# Proteome of untreated human UMRC2 clear cell renal carcinoma cells (1 to 400 of 2403)

UMRC2 is a human clear cell renal cell carcinoma line that lacks functional VHL. It expresses carbonic anhydrase IX, the surface target of the antibody girentuximab. These cells received only PBS for 48 hours, as the untreated controls in a study of lysosome-targeting chimeras (LYTACs). LYTACs are antibodies conjugated to mannose-6-phosphonate ligands that steer bound membrane proteins to lysosomes through the cation-independent mannose-6-phosphate receptor. Whole cells were lysed in RIPA buffer and the cleared lysate was analysed.

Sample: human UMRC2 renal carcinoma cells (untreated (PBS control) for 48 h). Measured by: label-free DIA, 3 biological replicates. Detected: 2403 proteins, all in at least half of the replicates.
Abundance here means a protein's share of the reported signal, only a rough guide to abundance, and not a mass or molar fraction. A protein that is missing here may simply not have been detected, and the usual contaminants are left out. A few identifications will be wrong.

gene	description	abundance (%)
GAPDH	Glyceraldehyde-3-phosphate dehydrogenase	3.3
PKM	Pyruvate kinase PKM	2.8
ALDH1A1	Aldehyde dehydrogenase 1A1	1.8
VIM	Vimentin	1.6
H4C1	Histone H4	1.4
AKR1B10	Aldo-keto reductase family 1 member B10	1.2
ENO1	Alpha-enolase	1.2
ALDOA	Fructose-bisphosphate aldolase A	1.2
ACTB/ACTG1	Actin, cytoplasmic 1	1.1
ANXA2	Annexin A2	1.1
TPI1	Triosephosphate isomerase	1.1
HSPD1	60 kDa heat shock protein, mitochondrial	1
AKR1B1	Aldo-keto reductase family 1 member B1	0.98
PGK1	Phosphoglycerate kinase 1	0.87
PRDX1	Peroxiredoxin-1	0.87
LDHA	L-lactate dehydrogenase A chain	0.85
UGDH	UDP-glucose 6-dehydrogenase	0.75
ACTA2/ACTC1	Actin, aortic smooth muscle	0.74
HSP90AB1	Heat shock protein HSP 90-beta	0.72
HSPA9	Stress-70 protein, mitochondrial	0.69
ANXA1	Annexin A1	0.62
GPI	Glucose-6-phosphate isomerase	0.62
EEF2	Elongation factor 2	0.61
ACTBL2	Beta-actin-like protein 2	0.59
LDHB	L-lactate dehydrogenase B chain	0.56
PPIA	Peptidyl-prolyl cis-trans isomerase A	0.55
ANXA4	Annexin A4	0.54
EEF1A1/EEF1A1P5	Elongation factor 1-alpha 1	0.53
FLNA	Filamin-A	0.5
CRYAB	Alpha-crystallin B chain	0.5
CTSD	Cathepsin D	0.48
PFN1	Profilin-1	0.48
HSPA5	Endoplasmic reticulum chaperone BiP	0.48
HSPA8	Heat shock cognate 71 kDa protein	0.47
TKT	Transketolase	0.45
HSP90AA1	Heat shock protein HSP 90-alpha	0.44
PRKDC	DNA-dependent protein kinase catalytic subunit	0.44
HSPE1	10 kDa heat shock protein, mitochondrial	0.44
MYH9	Myosin-9	0.44
KRT8	Keratin, type II cytoskeletal 8	0.43
HNRNPA2B1	Heterogeneous nuclear ribonucleoproteins A2/B1	0.42
HNRNPK	Heterogeneous nuclear ribonucleoprotein K	0.42
G6PD	Glucose-6-phosphate 1-dehydrogenase	0.41
HSP90B1	Endoplasmin	0.39
ATP5F1B	ATP synthase F(1) complex subunit beta, mitochondrial	0.39
FASN	Fatty acid synthase	0.37
FLNB	Filamin-B	0.37
CLTC	Clathrin heavy chain 1	0.36
HSPB1	Heat shock protein beta-1	0.35
NCL	Nucleolin	0.35
MDH2	Malate dehydrogenase, mitochondrial	0.34
PDIA3	Protein disulfide-isomerase A3	0.34
RPS27A	Ubiquitin-ribosomal protein eS31 fusion protein	0.34
ATP5F1A	ATP synthase F(1) complex subunit alpha, mitochondrial	0.32
UCHL1	Ubiquitin carboxyl-terminal hydrolase isozyme L1	0.31
VDAC1	Non-selective voltage-gated ion channel VDAC1	0.31
YWHAZ	14-3-3 protein zeta/delta	0.31
ANXA5	Annexin A5	0.3
RACK1	Small ribosomal subunit protein RACK1	0.3
NDRG1	Protein NDRG1	0.3
HNRNPM	Heterogeneous nuclear ribonucleoprotein M	0.3
ATIC	Bifunctional purine biosynthesis protein ATIC	0.3
SHMT2	Serine hydroxymethyltransferase, mitochondrial	0.3
RPS3	Small ribosomal subunit protein uS3	0.3
SPTBN1	Spectrin beta chain, non-erythrocytic 1	0.29
DYNC1H1	Cytoplasmic dynein 1 heavy chain 1	0.29
PHGDH	D-3-phosphoglycerate dehydrogenase	0.28
TXN	Thioredoxin	0.28
FLNC	Filamin-C	0.28
CCT8	T-complex protein 1 subunit theta	0.27
ATP1A1	Sodium/potassium-transporting ATPase subunit alpha-1	0.26
VAT1	Synaptic vesicle membrane protein VAT-1 homolog	0.25
HNRNPA1	Heterogeneous nuclear ribonucleoprotein A1	0.25
NPM1	Nucleophosmin	0.25
VCP	Transitional endoplasmic reticulum ATPase	0.25
H1-4/H1-3/H1-2	Histone H1.4	0.25
KRT18	Keratin, type I cytoskeletal 18	0.25
TUBB	Tubulin beta chain	0.25
RPSA	Small ribosomal subunit protein uS2	0.24
TRAP1	Heat shock protein 75 kDa, mitochondrial	0.24
PGAM1	Phosphoglycerate mutase 1	0.24
RPL4	Large ribosomal subunit protein uL4	0.24
SPTAN1	Spectrin alpha chain, non-erythrocytic 1	0.24
RAN	GTP-binding nuclear protein Ran	0.23
CA2	Carbonic anhydrase 2	0.22
AHNAK	Neuroblast differentiation-associated protein AHNAK	0.22
HNRNPU	Heterogeneous nuclear ribonucleoprotein U	0.22
HSPA4	Heat shock 70 kDa protein 4	0.22
XRCC5	X-ray repair cross-complementing protein 5	0.22
PGM1	Phosphoglucomutase-1	0.22
YWHAE	14-3-3 protein epsilon	0.22
PRDX6	Peroxiredoxin-6	0.21
RPLP0	Large ribosomal subunit protein uL10	0.21
H2BC12/H2BC12L/H2BC5/…	Histone H2B type 1-K	0.2
PPIB	Peptidyl-prolyl cis-trans isomerase B	0.2
HSPA6	Heat shock 70 kDa protein 6	0.2
SLC25A3	Solute carrier family 25 member 3	0.2
EPHX1	Epoxide hydrolase 1	0.2
TNS1	Tensin-1	0.2
TCP1	T-complex protein 1 subunit alpha	0.19
XRCC6	X-ray repair cross-complementing protein 6	0.19
PFKP	ATP-dependent 6-phosphofructokinase, platelet type	0.19
TAGLN2	Transgelin-2	0.19
AKR1A1	Aldo-keto reductase family 1 member A1	0.19
ENO2	Gamma-enolase	0.19
ALDH1L1	Cytosolic 10-formyltetrahydrofolate dehydrogenase	0.18
NQO1	NAD(P)H dehydrogenase [quinone] 1	0.18
P4HB	Protein disulfide-isomerase	0.18
ACTN4	Alpha-actinin-4	0.18
RPL6	Large ribosomal subunit protein eL6	0.18
CCT3	T-complex protein 1 subunit gamma	0.18
GSR	Glutathione reductase, mitochondrial	0.18
KPNB1	Importin subunit beta-1	0.18
SLC3A2	Amino acid transporter heavy chain SLC3A2	0.17
CCT2	T-complex protein 1 subunit beta	0.17
AHCY	Adenosylhomocysteinase	0.17
DHX9	ATP-dependent RNA helicase A	0.17
CANX	Calnexin	0.16
H1-5	Histone H1.5	0.16
NPEPPS	Puromycin-sensitive aminopeptidase	0.16
UBA1	Ubiquitin-like modifier-activating enzyme 1	0.16
CLIC1	Chloride intracellular channel protein 1	0.16
DARS1	Aspartate--tRNA ligase, cytoplasmic	0.16
EEF1G	Elongation factor 1-gamma	0.16
AKR1C3	Aldo-keto reductase family 1 member C3	0.15
PSAT1	Phosphoserine aminotransferase	0.15
RPL27A	Large ribosomal subunit protein uL15	0.15
EIF4A1	Eukaryotic initiation factor 4A-I	0.15
RPL7	Large ribosomal subunit protein uL30	0.15
RPLP2	Large ribosomal subunit protein P2	0.15
TUFM	Elongation factor Tu, mitochondrial	0.15
LRPPRC	Leucine-rich PPR motif-containing protein, mitochondrial	0.14
RPS6	Small ribosomal subunit protein eS6	0.14
CCT4	T-complex protein 1 subunit delta	0.14
CAND1	Cullin-associated NEDD8-dissociated protein 1	0.14
CSE1L	Exportin-2	0.14
CCT7	T-complex protein 1 subunit eta	0.14
RPS8	Small ribosomal subunit protein eS8	0.14
EEF1D	Elongation factor 1-delta	0.14
ALDOC	Fructose-bisphosphate aldolase C	0.14
MGST1	Microsomal glutathione S-transferase 1	0.14
MDH1	Malate dehydrogenase, cytoplasmic	0.14
TXNRD1	Thioredoxin reductase 1, cytoplasmic	0.13
VCL	Vinculin	0.13
RAB7A	Ras-related protein Rab-7a	0.13
TUBA4A	Tubulin alpha-4A chain	0.13
TLN1	Talin-1	0.13
STIP1	Stress-induced-phosphoprotein 1	0.13
CFL1	Cofilin-1	0.13
MVP	Major vault protein	0.13
RPL7A	Large ribosomal subunit protein eL8	0.13
TUBA1C	Tubulin alpha-1C chain	0.13
PLEC	Plectin	0.13
SLC25A5	ADP/ATP translocase 2	0.13
RPN1	Dolichyl-diphosphooligosaccharide--protein glycosyltransferase subunit 1	0.13
RPS18	Small ribosomal subunit protein uS13	0.13
CS	Citrate synthase, mitochondrial	0.13
GANAB	Neutral alpha-glucosidase AB	0.13
PHB2	Prohibitin-2	0.13
GLS	Glutaminase kidney isoform, mitochondrial	0.13
RPS3A	Small ribosomal subunit protein eS1	0.13
SND1	Staphylococcal nuclease domain-containing protein 1	0.13
MAP4	Microtubule-associated protein 4	0.13
LGALS1	Galectin-1	0.12
DPYSL2	Dihydropyrimidinase-related protein 2	0.12
IARS1	Isoleucine--tRNA ligase, cytoplasmic	0.12
CALR	Calreticulin	0.12
LMNA	Prelamin-A/C	0.12
GNPDA1	Glucosamine-6-phosphate deaminase 1	0.12
ST13	Hsc70-interacting protein	0.12
PDIA6	Protein disulfide-isomerase A6	0.12
ASPH	Aspartyl/asparaginyl beta-hydroxylase	0.12
MIF	Macrophage migration inhibitory factor	0.12
RPL18	Large ribosomal subunit protein eL18	0.12
RPS9	Small ribosomal subunit protein uS4	0.12
RPS25	Small ribosomal subunit protein eS25	0.12
MCM5	DNA replication licensing factor MCM5	0.12
RPL22	Large ribosomal subunit protein eL22	0.12
MYL12B/MYL12A	Myosin regulatory light chain 12B	0.12
ACAT1	Acetyl-CoA acetyltransferase, mitochondrial	0.11
ERP29	Endoplasmic reticulum resident protein 29	0.11
ACLY	ATP-citrate synthase	0.11
H3C1/H3-3A/H3-4/…	Histone H3.1	0.11
PPP2R1A	Serine/threonine-protein phosphatase 2A 65 kDa regulatory subunit A alpha isoform	0.11
CAP1	Adenylyl cyclase-associated protein 1	0.11
ILF3	Interleukin enhancer-binding factor 3	0.11
RPL13	Large ribosomal subunit protein eL13	0.11
RPS2	Small ribosomal subunit protein uS5	0.11
AARS1	Alanine--tRNA ligase, cytoplasmic	0.11
RPS15A	Small ribosomal subunit protein uS8	0.11
DDX3X	ATP-dependent RNA helicase DDX3X	0.11
MSN	Moesin	0.11
GBE1	1,4-alpha-glucan-branching enzyme	0.11
PHB1	Prohibitin 1	0.11
HKDC1	Hexokinase HKDC1	0.11
LMNB1	Lamin-B1	0.11
IDH1	Isocitrate dehydrogenase [NADP] cytoplasmic	0.11
AHNAK2	Protein AHNAK2	0.11
MTHFD1	C-1-tetrahydrofolate synthase, cytoplasmic	0.11
NHERF1	Na(+)/H(+) exchange regulatory cofactor NHE-RF1	0.1
PRDX3	Thioredoxin-dependent peroxide reductase, mitochondrial	0.1
UGT1A6	UDP-glucuronosyltransferase 1A6	0.1
HADHA	Trifunctional enzyme subunit alpha, mitochondrial	0.1
CCT5	T-complex protein 1 subunit epsilon	0.1
TALDO1	Transaldolase	0.1
RPS14	Small ribosomal subunit protein uS11	0.1
RUVBL2	RuvB-like 2	0.1
HNRNPC	Heterogeneous nuclear ribonucleoproteins C1/C2	0.1
TFRC	Transferrin receptor protein 1	0.1
POR	NADPH--cytochrome P450 reductase	0.1
TARS1	Threonine--tRNA ligase 1, cytoplasmic	0.1
PDIA4	Protein disulfide-isomerase A4	0.1
EPRS1	Bifunctional glutamate/proline--tRNA ligase	0.099
LASP1	LIM and SH3 domain protein 1	0.098
SFPQ	Splicing factor, proline- and glutamine-rich	0.097
PEBP1	Phosphatidylethanolamine-binding protein 1	0.097
RTN4	Reticulon-4	0.097
COPA	Coatomer subunit alpha	0.096
GOT2	Aspartate aminotransferase, mitochondrial	0.095
VDAC3	Non-selective voltage-gated ion channel VDAC3	0.095
RPL30	Large ribosomal subunit protein eL30	0.095
RPL5	Large ribosomal subunit protein uL18	0.094
PABPC1	Polyadenylate-binding protein 1	0.093
SYNCRIP	Heterogeneous nuclear ribonucleoprotein Q	0.093
GARS1	Glycine--tRNA ligase	0.093
MACROH2A1	Core histone macro-H2A.1	0.092
PTGR1	Prostaglandin reductase 1	0.092
BSG	Basigin	0.09
RARS1	Arginine--tRNA ligase, cytoplasmic	0.09
SRSF3	Serine/arginine-rich splicing factor 3	0.09
RPL24	Large ribosomal subunit protein eL24	0.089
SRSF1	Serine/arginine-rich splicing factor 1	0.089
MCM7	DNA replication licensing factor MCM7	0.089
RUVBL1	RuvB-like 1	0.089
KHSRP	Far upstream element-binding protein 2	0.088
TUBB6	Tubulin beta-6 chain	0.088
RPL23A	Large ribosomal subunit protein uL23	0.087
RPS19	Small ribosomal subunit protein eS19	0.086
ASS1	Argininosuccinate synthase	0.086
PCBP1	Poly(rC)-binding protein 1	0.086
HNRNPA3	Heterogeneous nuclear ribonucleoprotein A3	0.086
PAICS	Bifunctional phosphoribosylaminoimidazole carboxylase/phosphoribosylaminoimidazole succinocarboxamide synthetase	0.085
RPL26	Large ribosomal subunit protein uL24	0.085
PCNA	Proliferating cell nuclear antigen	0.084
MCM2	DNA replication licensing factor MCM2	0.084
TRIM28	Transcription intermediary factor 1-beta	0.084
PRDX5	Peroxiredoxin-5, mitochondrial	0.084
RPL14	Large ribosomal subunit protein eL14	0.083
AIFM1	Apoptosis-inducing factor 1, mitochondrial	0.082
PA2G4	Proliferation-associated protein 2G4	0.082
UBE2N	Ubiquitin-conjugating enzyme E2 N	0.082
HNRNPD	Heterogeneous nuclear ribonucleoprotein D0	0.081
PRMT1	Protein arginine N-methyltransferase 1	0.081
RPS16	Small ribosomal subunit protein uS9	0.081
RPS28	Small ribosomal subunit protein eS28	0.081
HSPA1A/HSPA1B	Heat shock 70 kDa protein 1A	0.081
RPL12	Large ribosomal subunit protein uL11	0.079
WDR1	WD repeat-containing protein 1	0.079
RPL31	Large ribosomal subunit protein eL31	0.079
SERPINH1	Serpin H1	0.079
RPL10A	Large ribosomal subunit protein uL1	0.078
HNRNPL	Heterogeneous nuclear ribonucleoprotein L	0.078
HSPH1	Heat shock protein 105 kDa	0.077
CBR1	Carbonyl reductase [NADPH] 1	0.077
EIF3B	Eukaryotic translation initiation factor 3 subunit B	0.076
TUBB4B	Tubulin beta-4B chain	0.076
PLS3	Plastin-3	0.076
EIF5A	Eukaryotic translation initiation factor 5A-1	0.075
ALDH2	Aldehyde dehydrogenase, mitochondrial	0.075
VDAC2	Non-selective voltage-gated ion channel VDAC2	0.075
RNF213	E3 ubiquitin-protein ligase RNF213	0.075
PGD	6-phosphogluconate dehydrogenase, decarboxylating	0.073
PARK7	Parkinson disease protein 7	0.073
MATR3	Matrin-3	0.073
RAB11B	Ras-related protein Rab-11B	0.073
PRKCSH	Glucosidase 2 subunit beta	0.073
GCN1	Stalled ribosome sensor GCN1	0.073
EZR	Ezrin	0.072
EIF3A	Eukaryotic translation initiation factor 3 subunit A	0.071
SQSTM1	Sequestosome-1	0.071
GDI2	Rab GDP dissociation inhibitor beta	0.071
CRYZ	Quinone oxidoreductase	0.07
FUBP1	Far upstream element-binding protein 1	0.07
DDX5	Probable ATP-dependent RNA helicase DDX5	0.07
DDX17	Probable ATP-dependent RNA helicase DDX17	0.069
DDOST	Dolichyl-diphosphooligosaccharide--protein glycosyltransferase 48 kDa subunit	0.068
PARP1	Poly [ADP-ribose] polymerase 1	0.068
EEF1B2	Elongation factor 1-beta	0.067
ECH1	Delta(3,5)-Delta(2,4)-dienoyl-CoA isomerase, mitochondrial	0.067
MCM3	DNA replication licensing factor MCM3	0.067
MYL6	Myosin light polypeptide 6	0.067
QPRT	Nicotinate-nucleotide pyrophosphorylase [carboxylating]	0.067
ACO2	Aconitate hydratase, mitochondrial	0.067
CTTN	Src substrate cortactin	0.067
PSMA7	Proteasome subunit alpha type-7	0.067
RPS13	Small ribosomal subunit protein uS15	0.067
ACTR3	Actin-related protein 3	0.067
CORO1C	Coronin-1C	0.066
YWHAQ	14-3-3 protein theta	0.066
LARS1	Leucine--tRNA ligase, cytoplasmic	0.065
RPL15	Large ribosomal subunit protein eL15	0.065
SLC4A4	Electrogenic sodium bicarbonate cotransporter 1	0.065
RPN2	Dolichyl-diphosphooligosaccharide--protein glycosyltransferase subunit 2	0.065
GFPT1	Glutamine--fructose-6-phosphate aminotransferase [isomerizing] 1	0.065
CAD	Multifunctional protein CAD	0.065
RPL10	Large ribosomal subunit protein uL16	0.064
ETFA	Electron transfer flavoprotein subunit alpha, mitochondrial	0.064
ETFB	Electron transfer flavoprotein subunit beta	0.064
EIF4G1	Eukaryotic translation initiation factor 4 gamma 1	0.064
MCM4	DNA replication licensing factor MCM4	0.064
RPL17	Large ribosomal subunit protein uL22	0.064
ACTR2	Actin-related protein 2	0.063
RPS12	Small ribosomal subunit protein eS12	0.063
RPL23	Large ribosomal subunit protein uL14	0.063
GART	Trifunctional purine biosynthetic protein adenosine-3	0.063
NME1	Nucleoside diphosphate kinase A	0.063
RBMX	RNA-binding motif protein, X chromosome	0.063
GSTO1	Glutathione S-transferase omega-1	0.063
RPS11	Small ribosomal subunit protein uS17	0.063
PDZK1	Na(+)/H(+) exchange regulatory cofactor NHE-RF3	0.063
COPB2	Coatomer subunit beta'	0.062
MARS1	Methionine--tRNA ligase, cytoplasmic	0.062
ANXA3	Annexin A3	0.062
PCBP2	Poly(rC)-binding protein 2	0.062
PYGB	Glycogen phosphorylase, brain form	0.062
CTSB	Cathepsin B	0.062
LRRC59	Leucine-rich repeat-containing protein 59	0.062
HMOX1	Heme oxygenase 1	0.062
LACTB2	Endoribonuclease LACTB2	0.061
UQCRC1	Cytochrome b-c1 complex subunit 1, mitochondrial	0.061
RPL8	Large ribosomal subunit protein uL2	0.061
SCP2	Sterol carrier protein 2	0.06
CSTB	Cystatin-B	0.06
CCAR2	Cell cycle and apoptosis regulator protein 2	0.06
QARS1	Glutamine--tRNA ligase	0.06
AFG3L2	Mitochondrial inner membrane m-AAA protease component AFG3L2	0.06
ATP1B1	Sodium/potassium-transporting ATPase subunit beta-1	0.059
RAB2A	Ras-related protein Rab-2A	0.059
CCT6A	T-complex protein 1 subunit zeta	0.058
ARPC4	Actin-related protein 2/3 complex subunit 4	0.058
DHX15	ATP-dependent RNA helicase DHX15	0.058
TXNDC5	Thioredoxin domain-containing protein 5	0.058
PSMA6	Proteasome subunit alpha type-6	0.058
PSAP	Prosaposin	0.057
NARS1	Asparagine--tRNA ligase, cytoplasmic	0.057
RPL27	Large ribosomal subunit protein eL27	0.057
NEFL	Neurofilament light polypeptide	0.057
ILF2	Interleukin enhancer-binding factor 2	0.057
ETF1	Eukaryotic peptide chain release factor subunit 1	0.057
NONO	Non-POU domain-containing octamer-binding protein	0.057
LONP1	Lon protease homolog, mitochondrial	0.056
SF3B3	Splicing factor 3B subunit 3	0.056
S100A10	Protein S100-A10	0.056
DECR1	2,4-dienoyl-CoA reductase [(3E)-enoyl-CoA-producing], mitochondrial	0.056
USP14	Ubiquitin carboxyl-terminal hydrolase 14	0.055
OLA1	Obg-like ATPase 1	0.055
IQGAP1	Ras GTPase-activating-like protein IQGAP1	0.055
PSMD5	26S proteasome non-ATPase regulatory subunit 5	0.055
SFXN1	Sideroflexin-1	0.054
HADHB	Trifunctional enzyme subunit beta, mitochondrial	0.054
S100A6	Protein S100-A6	0.054
FKBP4	Peptidyl-prolyl cis-trans isomerase FKBP4	0.054
HSD17B4	Peroxisomal multifunctional enzyme type 2	0.054
GLO1	Lactoylglutathione lyase	0.054
HNRNPA0	Heterogeneous nuclear ribonucleoprotein A0	0.053
RPL13A	Large ribosomal subunit protein uL13	0.053
EIF2S1	Eukaryotic translation initiation factor 2 subunit 1	0.053
CNN3	Calponin-3	0.053
IPO5	Importin-5	0.053
CLIC4	Chloride intracellular channel protein 4	0.053
PDCD6IP	Programmed cell death 6-interacting protein	0.053
RPL32	Large ribosomal subunit protein eL32	0.053
ACADVL	Very long-chain specific acyl-CoA dehydrogenase, mitochondrial	0.052
PSMA1	Proteasome subunit alpha type-1	0.052
SET	Protein SET	0.052
KARS1	Lysine--tRNA ligase	0.052
P4HA1	Prolyl 4-hydroxylase subunit alpha-1	0.052
RPS21	Small ribosomal subunit protein eS21	0.051
STAT1	Signal transducer and activator of transcription 1-alpha/beta	0.051
GCLM	Glutamate--cysteine ligase regulatory subunit	0.051
ANK3	Ankyrin-3	0.051
PRPF8	Pre-mRNA-processing-splicing factor 8	0.051
VPS35	Vacuolar protein sorting-associated protein 35	0.05
CD63	CD63 antigen	0.05
CMPK1	UMP-CMP kinase	0.05
BLVRA	Biliverdin reductase A	0.05
TXNDC17	Thioredoxin domain-containing protein 17	0.05
ECHS1	Enoyl-CoA hydratase, mitochondrial	0.049
PLOD2	Procollagen-lysine,2-oxoglutarate 5-dioxygenase 2	0.049
RPS23	Small ribosomal subunit protein uS12	0.049
ARCN1	Coatomer subunit delta	0.049
HSD17B10	3-hydroxyacyl-CoA dehydrogenase type-2	0.048
FAH	Fumarylacetoacetase	0.048
PTBP1	Polypyrimidine tract-binding protein 1	0.048
PSMA5	Proteasome subunit alpha type-5	0.048
TBCA	Tubulin-specific chaperone A	0.048
GLUD1	Glutamate dehydrogenase 1, mitochondrial	0.048
HSPA4L	Heat shock 70 kDa protein 4L	0.047
SURF4	Surfeit locus protein 4	0.047
RPS7	Small ribosomal subunit protein eS7	0.047

Glycolytic enzymes dominate the top of the list: GAPDH, pyruvate kinase, enolase, aldolase, triosephosphate isomerase, phosphoglycerate kinase and lactate dehydrogenase A. This fits the HIF-driven glycolytic metabolism expected of a VHL-deficient renal carcinoma. Vimentin ranks well above keratin 8, and the aldo-keto reductases AKR1B10 and AKR1B1 and ALDH1A1 are also among the most abundant proteins. Values are each protein's percentage share of the summed signal intensity, not absolute amounts.